Tb927.1.2670 (paralyzed flagella 16), Trypanosoma brucei

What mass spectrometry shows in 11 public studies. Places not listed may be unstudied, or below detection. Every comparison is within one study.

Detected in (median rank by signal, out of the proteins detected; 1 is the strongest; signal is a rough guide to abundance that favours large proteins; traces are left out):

- bloodstream form	rank 170 of 3900 (1 study)
- bloodstream-form parasites (Trypanosoma brucei brucei with Mus musculus)	rank 400 of 5300 (1 study)
- cultured cells	rank 390 of 3500 (7 studies, 260 to 790)

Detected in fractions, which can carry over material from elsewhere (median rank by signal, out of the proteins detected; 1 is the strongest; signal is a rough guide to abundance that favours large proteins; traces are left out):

- cultured cells, mitochondria-enriched fraction	rank 320 of 3000 (2 studies, 280 to 350)

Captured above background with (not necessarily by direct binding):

- CARP3-BirA* proximity labelling vs control — streptavidin pull-downs from Trypanosoma brucei bloodstream forms — 3.9× (n=3)